## Homo sapiens HGFAC (Hepatocyte growth factor activator serine protease)

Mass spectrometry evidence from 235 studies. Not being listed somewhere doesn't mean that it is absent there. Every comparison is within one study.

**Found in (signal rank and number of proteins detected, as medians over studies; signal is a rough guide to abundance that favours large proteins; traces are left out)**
exhaled breath condensate (Homo sapiens with Mycobacterium tuberculosis)	#72 of 240 (1 study)
nucleus pulposus	#68 of 120 (1 study)
pancreatic β-like cell spheroids	#340 of 2400 (1 study)
IMR-90 cells	#600 of 7500 (1 study)
follicular fluid	#220 of 980 (1 study)
dermal interstitial fluid	#200 of 480 (1 study)
drain fluid	#360 of 1500 (1 study)
surgical drain fluid	#400 of 1700 (1 study)
blood plasma	#190 of 380 (44 studies, middle half 170 to 220)
blood serum	#210 of 420 (18 studies, middle half 180 to 220)
exhaled breath condensate	#180 of 270 (1 study)
synovial fluid	#230 of 400 (2 studies, 210 to 250)
urine	#500 of 1700 (8 studies, middle half 420 to 830)
wound fluid	#350 of 750 (1 study)
amniotic fluid	#580 of 1700 (2 studies, 230 to 940)
aqueous humor	#390 of 780 (5 studies, 340 to 720)
cerebrospinal fluid	#480 of 1000 (17 studies, middle half 410 to 680)
vitreous humor	#420 of 640 (1 study)
3D intestinal model	#550 of 1100 (1 study)
gingival fibroblasts (Homo sapiens with Human alphaherpesvirus 1)	#1400 of 5200 (1 study)
mural thrombus	#830 of 1700 (1 study)
bronchoalveolar lavage fluid	#1000 of 1800 (3 studies, 590 to 1100)
aortic valve	#1500 of 3800 (1 study)
gingival crevicular fluid (Homo sapiens with microbial community)	#1200 of 2500 (1 study)
placenta barrier model	#2200 of 7000 (1 study)
dermal fibroblasts	#1900 of 4900 (4 studies, 1400 to 4000)
skin	#1900 of 4800 (1 study)
SNU-C5 cells (Homo sapiens with Escherichia coli)	#3000 of 9100 (1 study)
meibomian gland carcinoma cells	#2000 of 3800 (1 study)
WI-38 cells	#1600 of 2500 (1 study)
carotid atherosclerotic plaque	#2200 of 4400 (1 study)
SNU-C5 cells	#3000 of 8000 (1 study)
CHLA-266 cells	#1800 of 2700 (1 study)
hepatic stellate cells	#2800 of 6400 (1 study)
osteoblasts	#3000 of 7100 (1 study)
skull	#2100 of 3300 (1 study)
monocytes	#2200 of 3400 (1 study)
synovial membrane	#3200 of 7000 (1 study)
fibroblasts	#2600 of 4700 (3 studies, 2100 to 4400)
Hep3B2.1-7 cells	#3200 of 6600 (1 study)
T cells	#2600 of 4000 (1 study)
A549 cells (Homo sapiens with Severe acute respiratory syndrome coronavirus 2)	#2500 of 3600 (1 study)
breast	#3500 of 7300 (1 study)
foreskin fibroblasts	#3500 of 7200 (1 study)
NCI-H1568 cells	#3600 of 7200 (1 study)
PC-3 cells	#3700 of 7500 (3 studies, 3500 to 3700)
MCF-7 cells	#3700 of 7200 (5 studies, 1800 to 5200)
Huh7 cells	#4100 of 9000 (4 studies, 3500 to 5200)
colon	#3000 of 4800 (1 study)
VCaP cells	#3700 of 7100 (1 study)
right atrium	#3200 of 5200 (1 study)
HAP1 cells	#4000 of 7600 (3 studies, 3000 to 5100)
Flp-In T-REx 293 cells	#4300 of 8300 (1 study)
soleus muscle	#3600 of 5800 (1 study)
MDA-MB-231 cells	#3900 of 6200 (3 studies, 2700 to 4000)
skin fibroblasts	#4200 of 6700 (2 studies, 2100 to 6300)
gastric cancer cell lines	#4500 of 7500 (1 study)
heart left ventricle	#4400 of 6800 (2 studies, 3500 to 5200)
HEK293 cells	#4900 of 8000 (2 studies)
SW1463 cells	#5100 of 8600 (1 study)
valve interstitial cells	#4900 of 7600 (1 study)
SW620 cells	#4600 of 6500 (1 study)
WM239A cells	#5000 of 7200 (1 study)
HepG2 cells	#5200 of 7700 (2 studies, 5000 to 5400)
SK-MEL-28 cells	#6200 of 11000 (1 study)
HaCaT cells	#5500 of 8400 (1 study)
U2OS cells	#5500 of 8000 (1 study)
A549 cells	#5600 of 8200 (1 study)

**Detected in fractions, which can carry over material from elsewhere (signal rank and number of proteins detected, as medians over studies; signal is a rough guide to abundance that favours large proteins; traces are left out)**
MRC-5 cells, extracellular vesicles	#110 of 830 (1 study)
brain microvascular endothelial cells, extracellular vesicles	#140 of 1500 (1 study)
IMR-90 cells, soluble fraction	#340 of 7100 (1 study)
synovial fluid, depleted of abundant proteins	#83 of 350 (1 study)
blood serum, depleted of abundant proteins	#120 of 580 (11 studies, middle half 110 to 140)
blood plasma, depleted of abundant proteins	#130 of 650 (22 studies, middle half 100 to 150)
blood plasma, depleted of abundant proteins (Homo sapiens with Salmonella enterica)	#100 of 350 (1 study)
MOLM-14 cells, extracellular vesicles	#750 of 2800 (1 study)

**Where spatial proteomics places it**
mitochondrion (UniProt gives secreted)	NCI-H727 cells

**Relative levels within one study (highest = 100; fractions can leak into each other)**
esophagus cancer cell lines 100, upper aerodigestive tract cancer cell lines 68, ovary cancer cell lines 67, endometrium cancer cell lines 62, down to autonomic ganglia cancer cell lines 19
HCC1954 cells 100, LCC2 cells 51, BT-549 cells 32, MCF7 cells 32, down to HCC70 cells 12
SUM149PT cells 100, HCC38 cells 50, BT-20 cells 49, CAL-51 cells 46, down to HCC1143 cells 17
HCC2157 cells 100, BT-549 cells 88, HCC1599 cells 67, SUM185PE cells 35, down to MDA-MB-453 cells 26
hepatic stellate cells 100, Kupffer cells 13, hepatocytes 9, liver sinusoidal endothelial cells 5
COG-LL-355h cells 100, COG-LL-317 cells 91, COG-LL-402h cells 90, COG-LL-394h cells 67, down to MOLT-16 cells 11
HuH-6 cells 100, Huh7 cells 81, Hep3B cells 71, SNU-387 cells 56, down to HLF cells 9
Huh-6 cells 100, Huh7 cells 81, Hep3B cells 70, SNU-387 cells 56, down to HLF cells 9
fractions of blood plasma: depleted of abundant proteins 100, whole 39, extracellular vesicles 27
fractions of MDA-MB-231 cells: large extracellular vesicles 100, small extracellular vesicles 8, motile vesicles 3, blebbisomes 3

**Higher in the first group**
blood plasma of children | MIS-C fully recovered vs MIS-C acute stage | 2.3× (n=8)
serum from human adults depleted of abundant proteins | 4 months after COVID-19 vs acute phase | 1.9× (n=16)
serum from mothers in a mother-infant cohort | 3 months postpartum vs third trimester of pregnancy | 3.5× (n=22)
cerebrospinal fluid from human donors | 1% blood spike-in vs no blood | 6.7× (n=4)
normal human dermal fibroblasts cultured in vitro | conversion into adipocyte-like cells vs non-converted fibroblasts | quantified only in Adipocyte-like (n=6)
human fibroblast cells | Sendai virus (6 h) vs uninfected | 1.3× (n=2)
human HCT116 colorectal cancer cells | BRG1 knockout after 8 months vs early time point | 2× (n=2)
left ventricular myocardium of adult women | non-peripartum cardiomyopathy vs healthy donors | 2.1× (n=4)
human HT29 colorectal cancer cells | PHD2 and GSTP1 double knockout vs control | 3.5× (n=3)
human Huh7 hepatoma cells | 1 mM FAC vs untreated | 1.7× (n=4)
human Huh7 hepatoma cells | 10 mM FAC vs untreated | 1.6× (n=4)
human Huh7 hepatoma cells | 1 mM FAC with copper vs untreated | 2× (n=4)
human Huh7 hepatoma cells | 10 mM FAC with copper vs untreated | 1.9× (n=4)
human hiPSC-derived Ngn2-induced neurons vs human hiPSCs | Ngn2-induced neurons (18 days) vs hiPSCs | 3× (n=2)
human induced pluripotent stem cells differentiated into keratinocytes in culture | day 17 of differentiation vs day 0 | quantified only in Day 17 (n=5)
lysosomes isolated by Lyso-IP from human K562 CRISPRi cells (total lysosomal extract) | ATP6V1E1 knockdown vs non-targeting control | 21× (n=3)
human MDA-MB-231 triple-negative breast cancer cells | cisplatin-resistant vs cisplatin-sensitive | 2.2× (n=3)
human NCI-H660 cells | compound T (48 h) vs DMSO | 1.9× (n=3)
human high-grade serous ovarian cancer cells | BCL2 inhibitor (72 h) vs DMSO | 1.7× (n=3)
human SU-DHL-6 diffuse large B cell lymphoma cells | EZH2 inhibitor vs DMSO | 1.8× (n=4)
human SU-DHL-6 diffuse large B cell lymphoma cells | DOT1L inhibitor plus EZH2 inhibitor vs DMSO | 1.8× (n=4)
human SW1222 colorectal cancer cells | hypoxia vs normoxia, both at pH 6.4 | 1.8× (n=3)
PMA-differentiated human THP-1 macrophages | MVA infection (4 h) vs mock-infected (4 h) | 1.7× (n=2)
PMA-differentiated human THP-1 macrophages | MVA infection (12 h) vs mock-infected (12 h) | 2.3× (n=2)
PMA-differentiated human THP-1 macrophages | MVA infection with cytosine arabinoside (12 h) vs mock-infected (12 h) | 2.2× (n=2)
PMA-differentiated human THP-1 macrophages | heat-inactivated MVA (12 h) vs mock-infected (12 h) | 1.5× (n=2)
small extracellular vesicles from human triple-negative breast cancer cells | chloroquine vs untreated | 1.6× (n=3)
small extracellular vesicles from human triple-negative breast cancer cells | chloroquine vs untreated, both in MAP1LC3B knockout | 2.3× (n=2)
tissue-engineered human veins | reconditioning with whole blood vs decellularized | 4.3× (n=15)

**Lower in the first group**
human 22Rv1 prostate cancer cells vs human RWPE-1 benign prostate epithelial cells | 22Rv1 prostate cancer cells vs benign RWPE-1 cells, both in MEM | 2.2× (n=3)
adrenal gland tissue from children | adrenocortical tumour vs normal adrenal tissue | 1.8× (n=32)
albumin-depleted amniotic fluid from pregnant women | about 31-33 weeks vs about 20 weeks of gestation | 1.3× (n=7)
blood plasma of children | MIS-C acute stage vs febrile viral infection | 2× (n=16)
high-abundance-protein-depleted serum from adult humans | COVID-19 patients vs healthy controls | 1.4× (n=7)
serum from mothers in a mother-infant cohort | delivery vs third trimester of pregnancy | 1.8× (n=22)
serum from human adults | ARDS vs healthy controls | 2.4× (n=5)
surgically resected breast tissue from patients with triple-negative breast cancer | triple-negative breast tumor vs matched adjacent non-tumor tissue | 2.3× (n=9)
adipocytes differentiated in culture from stromal vascular fraction cells of human subcutaneous adipose tissue | rosiglitazone vs solvent control | 1.7× (n=7)
embryoid bodies differentiated from human hi12 iPSCs vs human hi12 induced pluripotent stem cells | embryoid bodies vs iPSCs | 1.4× (n=3)
FACS-sorted erythroid cells from in vitro differentiation of human CD34+ hematopoietic stem and progenitor cells | orthochromatic stage vs polychromatophilic stage | 1.7× (n=4)
human HCC827 lung adenocarcinoma cells | gefitinib-resistant HCC827/GR vs parental HCC827 | 1.6× (n=3)
human HEK293 cells | COX6B1 knockout vs wild type | quantified only in Wild type (n=3)
human HEK293 cells | SDHA knockout vs control | 2.9× (n=3)
human HEK293 wild-type cells | hypoxia (1% O2, 1 week) vs normoxia (21% O2) | 3.1× (n=3)
proliferative early-passage human IMR90 lung fibroblasts | Inflachromene (5 days) vs untreated | 2.8× (n=3)
proliferative early-passage human IMR90 lung fibroblasts | serum starvation (0.01% FBS, 1 day) vs complete medium | 7.3× (n=3)
proliferative early-passage human IMR90 lung fibroblasts | hydrogen peroxide (2 h, lysed 24 h later) vs untreated | 1.5× (n=3)
immortalized human KM155C25 skeletal muscle satellite cells | differentiation day 2 (48 h) vs proliferating myoblasts (day -1) | 2.8× (n=3)
immortalized human KM155C25 skeletal muscle satellite cells | differentiation day 3 (72 h) vs proliferating myoblasts (day -1) | 2.4× (n=3)
immortalized human KM155C25 skeletal muscle satellite cells | differentiation day 4 (96 h) vs proliferating myoblasts (day -1) | 2.1× (n=3)
serum-free culture medium of human MDA-MB-231 breast cancer cells | palbociclib (7 days) vs DMSO | 1.7× (n=3)
human NCI-H1944 lung adenocarcinoma cells | IFN-γ (48 h) vs no IFN-γ, both with negative control siRNA | 1.7× (n=3)
human NCI-H1944 lung adenocarcinoma cells | IFN-γ (48 h) vs no IFN-γ, both with PTP4A1 siRNA | 1.4× (n=3)
human PC3 cells | compound T (48 h) vs DMSO | 2.1× (n=3)
human PC-3 prostate cancer cells | β-boswellic acid (50 µM, 48 h) vs untreated | 2.1× (n=3)
primary human hepatocytes in culture | diclofenac (6 h) vs untreated | 1.9× (n=3)
human SNU-C5 colorectal cancer cells | IFNγ priming vs no priming, both infected with EPEC-0 for 2 h | 1.4× (n=2)
urine of people in living kidney transplantation | recipients 4 weeks after transplantation vs donors before transplantation | 1.6× (n=23)

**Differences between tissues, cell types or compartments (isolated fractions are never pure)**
Homo sapiens A549 cells | late vs early endosomes, infected without amphotericin B | 7.7× higher (n=3)
Homo sapiens culture medium | CAF secretome vs colorectal cancer cell secretome | 1.8× lower (n=9)
Homo sapiens cerebrospinal fluid | extracellular vesicles vs input CSF | 2.8× lower (n=2, technical repeats)
Homo sapiens | fibroblasts vs iPSCs | 3.9× higher (n=3)
Homo sapiens | hepatic stellate cells vs hepatocytes | 12× higher (n=3)
extracellular vesicles from human MDA-MB-231 breast cancer cells | MoVes vs small EVs | 2.4× lower (n=3)